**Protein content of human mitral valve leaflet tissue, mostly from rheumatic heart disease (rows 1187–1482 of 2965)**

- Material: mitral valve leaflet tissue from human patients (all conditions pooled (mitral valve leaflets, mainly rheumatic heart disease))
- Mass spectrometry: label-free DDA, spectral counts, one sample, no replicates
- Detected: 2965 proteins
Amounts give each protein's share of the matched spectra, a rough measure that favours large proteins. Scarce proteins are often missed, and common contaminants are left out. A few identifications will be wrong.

- PDZ and LIM domain protein 2 (PDLIM2)	0.015%
- Large ribosomal subunit protein eL24 (RPL24)	0.015%
- N-acetylmuramoyl-L-alanine amidase (PGLYRP2)	0.015%
- Endoplasmic reticulum junction formation protein lunapark (LNPK)	0.015%
- Microtubule-associated protein RP/EB family member 1 (MAPRE1)	0.015%
- Mitogen-activated protein kinase 3 (MAPK3)	0.015%
- Immunoglobulin heavy constant delta (IGHD)	0.015%
- HLA class I histocompatibility antigen, C alpha chain (HLA-C)	0.015%
- Long-chain-fatty-acid--CoA ligase 1 (ACSL1)	0.015%
- Coronin-1A (CORO1A)	0.015%
- ATP-dependent RNA helicase DHX15 (DHX15)	0.015%
- Lambda-crystallin homolog (CRYL1)	0.015%
- Peptidylprolyl isomerase (FKBP1A)	0.015%
- 40S ribosomal protein S24 (RPS24)	0.015%
- 10 kDa heat shock protein, mitochondrial (HSPE1)	0.015%
- Coagulation factor IX (F9)	0.015%
- Ethylmalonyl-CoA decarboxylase (ECHDC1)	0.015%
- KH domain-containing, RNA-binding, signal transduction-associated protein 1 (KHDRBS1)	0.015%
- Eukaryotic translation initiation factor 4 gamma 2 (EIF4G2)	0.015%
- NAD-dependent malic enzyme, mitochondrial (ME2)	0.015%
- Immunoglobulin kappa variable 2D-30 (IGKV2D-30)	0.015%
- Membrane-associated progesterone receptor component 1 (PGRMC1)	0.015%
- Axin interactor, dorsalization-associated protein (AIDA)	0.015%
- Lon protease homolog, mitochondrial (LONP1)	0.015%
- IgG receptor FcRn large subunit p51 (FCGRT)	0.015%
- Switch-associated protein 70 (SWAP70)	0.015%
- Vesicle-associated membrane protein-associated protein B/C (VAPB)	0.015%
- Ubiquitin carboxyl-terminal hydrolase isozyme L1 (UCHL1)	0.014%
- Programmed cell death protein 4 (PDCD4)	0.014%
- Poly(rC)-binding protein 2 (PCBP2)	0.014%
- Scavenger receptor cysteine-rich type 1 protein M130 (CD163)	0.014%
- Protein disulfide-isomerase TMX3 (TMX3)	0.014%
- Neural cell adhesion molecule 1 (NCAM1)	0.014%
- Fibroleukin (FGL2)	0.014%
- V-type proton ATPase subunit C 1 (ATP6V1C1)	0.014%
- Sodium/potassium-transporting ATPase subunit beta-1 (ATP1B1)	0.014%
- Nicotinate phosphoribosyltransferase (NAPRT)	0.014%
- LIM and calponin homology domains-containing protein 1 (LIMCH1)	0.014%
- Ras-related protein Rab-8A (RAB8A)	0.014%
- Collagen alpha-2(IV) chain (COL4A2)	0.014%
- Drebrin (DBN1)	0.014%
- Carbamoyl-phosphate synthase [ammonia], mitochondrial (CPS1)	0.014%
- Ran-specific GTPase-activating protein (RANBP1)	0.014%
- Pleckstrin homology domain-containing family O member 2 (PLEKHO2)	0.014%
- 60S ribosomal protein L23a (RPL23A)	0.014%
- Pyridoxal kinase (PDXK)	0.014%
- Cytoglobin (CYGB)	0.014%
- Transcriptional activator protein Pur-alpha (PURA)	0.014%
- Small ribosomal subunit protein uS15 (RPS13)	0.014%
- DCC-interacting protein 13-alpha (APPL1)	0.014%
- Dolichyl-diphosphooligosaccharide--protein glycosyltransferase subunit STT3A (STT3A)	0.014%
- Sushi repeat-containing protein SRPX2 (SRPX2)	0.014%
- Splicing factor 3B subunit 1 (SF3B1)	0.014%
- Serine/arginine-rich-splicing factor 4 (SRSF4)	0.014%
- Chromobox protein homolog 3 (CBX3)	0.014%
- Glycerol-3-phosphate dehydrogenase 1-like protein (GPD1L)	0.014%
- Proteasome subunit alpha type-3 (PSMA3)	0.014%
- Interferon-induced transmembrane protein 3 (IFITM3)	0.014%
- Glutathione peroxidase 1 (GPX1)	0.014%
- C-terminal-binding protein 1 (CTBP1)	0.014%
- Myeloperoxidase (MPO)	0.014%
- 60S ribosomal protein L17 (RPL17)	0.014%
- COP9 signalosome complex subunit 1 (GPS1)	0.014%
- Isochorismatase domain-containing protein 1 (ISOC1)	0.014%
- CDGSH iron-sulfur domain-containing protein 1 (CISD1)	0.014%
- Beta-1-syntrophin (SNTB1)	0.014%
- Selenoprotein F (SELENOF)	0.014%
- Integrin beta-2 (ITGB2)	0.014%
- Pyridoxal phosphate homeostasis protein (PLPBP)	0.014%
- Prolyl 4-hydroxylase subunit alpha-1 (P4HA1)	0.014%
- Glutaminase kidney isoform, mitochondrial (GLS)	0.014%
- Threonine--tRNA ligase 1, cytoplasmic (TARS1)	0.013%
- Liprin-beta-1 (PPFIBP1)	0.013%
- Beta-centractin (ACTR1B)	0.013%
- Myotrophin (MTPN)	0.013%
- ADP-ribosylation factor-like protein 3 (ARL3)	0.013%
- Mitochondrial import receptor subunit TOM70 (TOMM70)	0.013%
- Coagulation factor XI (F11)	0.013%
- Ubiquitin-like modifier-activating enzyme 6 (UBA6)	0.013%
- Integrin alpha-7 (ITGA7)	0.013%
- Small ribosomal subunit protein eS12 (RPS12)	0.013%
- Glutathione S-transferase (GSTM5)	0.013%
- CAAX prenyl protease 1 homolog (ZMPSTE24)	0.013%
- Histone H1.5 (H1-5)	0.013%
- 60S ribosomal protein L7a (RPL7A)	0.013%
- Ras-related protein Rap-2b (RAP2B)	0.013%
- Probable non-functional immunoglobulin kappa variable 3-7 (IGKV3-7)	0.013%
- Nebulette (NEBL)	0.013%
- Sarcoplasmic reticulum histidine-rich calcium-binding protein (HRC)	0.013%
- RuvB-like 2 (RUVBL2)	0.013%
- Reticulon-3 (RTN3)	0.013%
- Galactose mutarotase (GALM)	0.013%
- Galactokinase (GALK1)	0.013%
- NADH dehydrogenase [ubiquinone] flavoprotein 1, mitochondrial (NDUFV1)	0.013%
- Galectin-3 (LGALS3)	0.013%
- Insulin-like growth factor-binding protein 5 (IGFBP5)	0.013%
- Mitochondrial proton/calcium exchanger protein (LETM1)	0.013%
- Uncharacterized protein (A0A3B3ITX4)	0.013%
- 40S ribosomal protein S5 (RPS5)	0.013%
- Ketimine reductase mu-crystallin (CRYM)	0.013%
- Oligoribonuclease, mitochondrial (REXO2)	0.013%
- Stathmin (STMN1)	0.013%
- Leucyl-tRNA synthetase (LARS1)	0.013%
- Small ubiquitin-related modifier 3 (SUMO3)	0.013%
- Adenine phosphoribosyltransferase (APRT)	0.013%
- Intercellular adhesion molecule 1 (ICAM1)	0.013%
- Protein NipSnap homolog 2 (NIPSNAP2)	0.013%
- Phenylalanine--tRNA ligase (FARSA)	0.013%
- Mannose-binding protein C (MBL2)	0.013%
- NADH dehydrogenase [ubiquinone] iron-sulfur protein 8, mitochondrial (NDUFS8)	0.013%
- 116 kDa U5 small nuclear ribonucleoprotein component (EFTUD2)	0.013%
- Insulin-like growth factor-binding protein 6 (IGFBP6)	0.013%
- Thioredoxin-related transmembrane protein 1 (TMX1)	0.013%
- Small ribosomal subunit protein eS27 (RPS27)	0.013%
- Small ribosomal subunit protein eS28 (RPS28)	0.013%
- Dihydropteridine reductase (QDPR)	0.013%
- Nucleoprotein TPR (TPR)	0.013%
- BAG family molecular chaperone regulator 3 (BAG3)	0.013%
- Acyl-coenzyme A thioesterase 13 (ACOT13)	0.013%
- 182 kDa tankyrase-1-binding protein (TNKS1BP1)	0.013%
- Inorganic pyrophosphatase 2, mitochondrial (PPA2)	0.013%
- Protein XRP2 (RP2)	0.013%
- Ankyrin-1 (ANK1)	0.013%
- Delta-1-pyrroline-5-carboxylate dehydrogenase, mitochondrial (ALDH4A1)	0.013%
- 26S proteasome non-ATPase regulatory subunit 6 (PSMD6)	0.013%
- CDP-diacylglycerol--inositol 3-phosphatidyltransferase (CDIPT)	0.013%
- Golgi-associated plant pathogenesis-related protein 1 (GLIPR2)	0.012%
- 26S proteasome non-ATPase regulatory subunit 9 (PSMD9)	0.012%
- Coactosin-like protein (COTL1)	0.012%
- Trifunctional purine biosynthetic protein adenosine-3 (GART)	0.012%
- STE20-like serine/threonine-protein kinase (SLK)	0.012%
- Transmembrane emp24 domain-containing protein 9 (TMED9)	0.012%
- Coatomer subunit epsilon (COPE)	0.012%
- Calcium-binding protein 39 (CAB39)	0.012%
- Synaptosomal-associated protein 23 (SNAP23)	0.012%
- Flotillin-1 (FLOT1)	0.012%
- Lipoamide acyltransferase component of branched-chain alpha-keto acid dehydrogenase complex, mitochondrial (DBT)	0.012%
- Actin-binding protein WASF2 (WASF2)	0.012%
- Signal transducing adapter molecule 1 (STAM)	0.012%
- Serine/arginine-rich-splicing factor 3 (SRSF3)	0.012%
- Cathepsin G (CTSG)	0.012%
- COP9 signalosome complex subunit 2 (COPS2)	0.012%
- Large ribosomal subunit protein uL14 (RPL23)	0.012%
- Serine/threonine-protein kinase PAK 2 (PAK2)	0.012%
- U5 small nuclear ribonucleoprotein 200 kDa helicase (SNRNP200)	0.012%
- Protein kinase C alpha type (PRKCA)	0.012%
- Glutathione S-transferase theta-2B (GSTT2B)	0.012%
- Protein NDRG2 (NDRG2)	0.012%
- Inverted formin-2 (INF2)	0.012%
- Sec1 family domain-containing protein 1 (SCFD1)	0.012%
- Pre-mRNA-processing-splicing factor 8 (PRPF8)	0.012%
- Cytochrome P450 20A1 (CYP20A1)	0.012%
- Neuronal growth regulator 1 (NEGR1)	0.012%
- Integrin alpha-5 (ITGA5)	0.012%
- Myocilin (MYOC)	0.012%
- Endophilin-A2 (SH3GL1)	0.012%
- Methionine--tRNA ligase, cytoplasmic (MARS1)	0.012%
- Poly [ADP-ribose] polymerase 1 (PARP1)	0.012%
- Ribosome maturation protein SBDS (SBDS)	0.012%
- Acidic leucine-rich nuclear phosphoprotein 32 family member B (ANP32B)	0.012%
- Hemicentin-1 (HMCN1)	0.012%
- Apolipoprotein L2 (APOL2)	0.012%
- Seryl-tRNA synthetase (SARS1)	0.012%
- Microsomal prostaglandin E synthase 2 (PTGES2)	0.012%
- Myosin regulatory light chain 2, atrial isoform (MYL7)	0.012%
- All-trans-retinol dehydrogenase (ADH1B)	0.012%
- Hepatocyte growth factor-like protein (MST1)	0.012%
- Ras-related protein Rab-34 (RAB34)	0.012%
- Protein ERGIC-53 (LMAN1)	0.012%
- Isocitrate dehydrogenase [NAD] subunit beta, mitochondrial (IDH3B)	0.012%
- Biotinidase (BTD)	0.012%
- Protein farnesyltransferase/geranylgeranyltransferase type-1 subunit alpha (FNTA)	0.012%
- Cadherin-1 (CDH1)	0.012%
- Ubiquilin-1 (UBQLN1)	0.012%
- DnaJ homolog subfamily A member 1 (DNAJA1)	0.012%
- (S)-3-amino-2-methylpropionate transaminase (ABAT)	0.012%
- D-dopachrome decarboxylase (DDT)	0.011%
- Peroxisomal multifunctional enzyme type 2 (HSD17B4)	0.011%
- Pregnancy zone protein (PZP)	0.011%
- Tissue alpha-L-fucosidase (FUCA1)	0.011%
- Ig-like domain-containing protein (A0A0G2JRQ6)	0.011%
- Intermembrane lipid transfer protein VPS13C (VPS13C)	0.011%
- Late endosomal/lysosomal adaptor and MAPK and MTOR activator 1 (LAMTOR1)	0.011%
- Endophilin-B2 (SH3GLB2)	0.011%
- Immunoglobulin heavy variable 4-34 (IGHV4-34)	0.011%
- Alpha-endosulfine (ENSA)	0.011%
- Integrin alpha-3 (ITGA3)	0.011%
- Dolichyl-diphosphooligosaccharide--protein glycosyltransferase subunit STT3B (STT3B)	0.011%
- Aldehyde dehydrogenase family 16 member A1 (ALDH16A1)	0.011%
- Dual specificity mitogen-activated protein kinase kinase 1 (MAP2K1)	0.011%
- Coagulation factor X (F10)	0.011%
- Glucosamine-6-phosphate deaminase 2 (GNPDA2)	0.011%
- Protein PBDC1 (PBDC1)	0.011%
- Inositol-3-phosphate synthase 1 (ISYNA1)	0.011%
- Golgi integral membrane protein 4 (GOLIM4)	0.011%
- Thyroid hormone receptor-associated protein 3 (THRAP3)	0.011%
- Protein FAM98B (FAM98B)	0.011%
- Sushi domain-containing protein 5 (SUSD5)	0.011%
- Uveal autoantigen with coiled-coil domains and ankyrin repeats (UACA)	0.011%
- Aspartate--tRNA ligase, cytoplasmic (DARS1)	0.011%
- RNA-binding protein Raly (RALY)	0.011%
- Chitinase domain-containing protein 1 (CHID1)	0.011%
- Peptidyl-prolyl cis-trans isomerase NIMA-interacting 1 (PIN1)	0.011%
- Mitochondrial inner membrane m-AAA protease component AFG3L2 (AFG3L2)	0.011%
- Carbohydrate sulfotransferase 14 (CHST14)	0.011%
- Ubiquitin-fold modifier 1 (UFM1)	0.011%
- Glutathione synthetase (GSS)	0.011%
- SUMO-activating enzyme subunit 2 (UBA2)	0.011%
- Septin-10 (SEPTIN10)	0.011%
- Prolyl 3-hydroxylase 1 (P3H1)	0.011%
- Anthrax toxin receptor 1 (ANTXR1)	0.011%
- NADH dehydrogenase [ubiquinone] 1 alpha subcomplex subunit 10, mitochondrial (NDUFA10)	0.011%
- Pyruvate dehydrogenase protein X component, mitochondrial (PDHX)	0.011%
- RNA-binding protein 3 (RBM3)	0.011%
- DEK oncogene (DNA binding), isoform CRA_b (DEK)	0.011%
- Serine/arginine-rich splicing factor 7 (SRSF7)	0.011%
- Tumor susceptibility gene 101 protein (TSG101)	0.011%
- Enoyl-CoA delta isomerase 2, mitochondrial (ECI2)	0.011%
- Polyadenylate-binding protein 2 (PABPN1)	0.011%
- Eukaryotic translation initiation factor 1A, X-chromosomal (EIF1AX)	0.011%
- Spermine synthase (SMS)	0.011%
- DEAD box protein 5 (DDX5)	0.011%
- Proteasome subunit beta type-7 (PSMB7)	0.011%
- BAG family molecular chaperone regulator 2 (BAG2)	0.011%
- Serine/arginine-rich splicing factor 2 (SRSF2)	0.011%
- 3-hydroxyisobutyryl-CoA hydrolase, mitochondrial (HIBCH)	0.011%
- Cytochrome b-c1 complex subunit 7 (UQCRB)	0.011%
- Short-chain specific acyl-CoA dehydrogenase, mitochondrial (ACADS)	0.011%
- Adenylosuccinate lyase (ADSL)	0.011%
- Protein SGT1 homolog (SUGT1)	0.01%
- 60S ribosomal protein L10 (RPL10)	0.01%
- Splicing factor U2AF 35 kDa subunit (U2AF1)	0.01%
- Cytoplasmic dynein 1 light intermediate chain 1 (DYNC1LI1)	0.01%
- 5'-AMP-activated protein kinase catalytic subunit alpha-1 (PRKAA1)	0.01%
- EF-hand domain-containing protein D1 (EFHD1)	0.01%
- ATP synthase F(1) complex subunit delta, mitochondrial (ATP5F1D)	0.01%
- Dermatopontin (DPT)	0.01%
- Palmitoyl-protein thioesterase ABHD10, mitochondrial (ABHD10)	0.01%
- Immunoglobulin lambda variable 8-61 (IGLV8-61)	0.01%
- DUF3456 domain-containing protein (F8W031)	0.01%
- Ubiquilin-2 (UBQLN2)	0.01%
- Neuroplastin (NPTN)	0.01%
- Tax1-binding protein 3 (TAX1BP3)	0.01%
- Transmembrane protein 205 (TMEM205)	0.01%
- Uncharacterized protein C1orf198 (C1orf198)	0.01%
- Glycogen [starch] synthase, muscle (GYS1)	0.01%
- 5'(3')-deoxyribonucleotidase, cytosolic type (NT5C)	0.01%
- PSAP protein (PSAP)	0.01%
- Guanine nucleotide-binding protein G(i) subunit alpha-3 (GNAI3)	0.01%
- Lymphocyte function-associated antigen 3 (CD58)	0.01%
- Cytochrome c oxidase subunit 7A2, mitochondrial (COX7A2)	0.01%
- Palmitoyl-protein hydrolase 1 (PPT1)	0.01%
- Legumain (LGMN)	0.01%
- Single-stranded DNA-binding protein, mitochondrial (SSBP1)	0.01%
- Dipeptidyl peptidase 3 (DPP3)	0.01%
- Phosphatidylinositol-glycan-specific phospholipase D (GPLD1)	0.01%
- CD99 antigen (CD99)	0.01%
- Eukaryotic translation initiation factor 3 subunit H (EIF3H)	0.01%
- Ryanodine receptor 2 (RYR2)	0.01%
- Epsin-1 (EPN1)	0.01%
- Proteasome subunit beta (PSMB9)	0.01%
- ADP-ribosylation factor-like protein 8A (ARL8A)	0.01%
- C-Jun-amino-terminal kinase-interacting protein 4 (SPAG9)	0.01%
- SUMO-activating enzyme subunit 1 (SAE1)	0.01%
- Trans-3-hydroxy-L-proline dehydratase (L3HYPDH)	0.0099%
- Protein NipSnap homolog 3A (NIPSNAP3A)	0.0099%
- DnaJ homolog subfamily B member 11 (DNAJB11)	0.0099%
- Protein LZIC (LZIC)	0.0099%
- NADH dehydrogenase [ubiquinone] iron-sulfur protein 4, mitochondrial (NDUFS4)	0.0099%
- Septin-9 (SEPTIN9)	0.0099%
- Syndecan (SDC2)	0.0099%
- CD9 antigen (CD9)	0.0099%
- Rho-associated protein kinase 1 (ROCK1)	0.0099%
- 60S ribosomal protein L38 (RPL38)	0.0099%
- RNA-binding protein EWS (EWSR1)	0.0099%
- Acidic leucine-rich nuclear phosphoprotein 32 family member A (ANP32A)	0.0099%
- ATP synthase F(0) complex subunit e, mitochondrial (ATP5ME)	0.0099%
- THUMP domain-containing protein 1 (THUMPD1)	0.0098%
- Eukaryotic translation initiation factor 3 subunit G (EIF3G)	0.0098%
- Factor VII-activating protease (HABP2)	0.0098%
- 2-oxoisovalerate dehydrogenase subunit alpha (F5H5P2)	0.0098%
- Small nuclear ribonucleoprotein E (SNRPE)	0.0098%
- Microtubule-associated protein RP/EB family member 2 (MAPRE2)	0.0098%
- Toll-interacting protein (TOLLIP)	0.0098%
- Protein diaphanous homolog 1 (DIAPH1)	0.0098%
- Selenoprotein M (SELENOM)	0.0098%
- Thy-1 antigen (THY1)	0.0097%
- Heterogeneous nuclear ribonucleoprotein U-like protein 1 (HNRNPUL1)	0.0097%
- MICOS complex subunit MIC27 (APOOL)	0.0097%
- Interferon-induced GTP-binding protein Mx1 (MX1)	0.0097%
- Tight junction protein 2 (TJP2)	0.0097%
- Transcription factor A, mitochondrial (TFAM)	0.0097%
- Actin-binding LIM protein 1 (ABLIM1)	0.0097%
- Eukaryotic translation initiation factor 1 (EIF1)	0.0096%
- Plakophilin-2 (PKP2)	0.0096%
- Disks large homolog 1 (DLG1)	0.0095%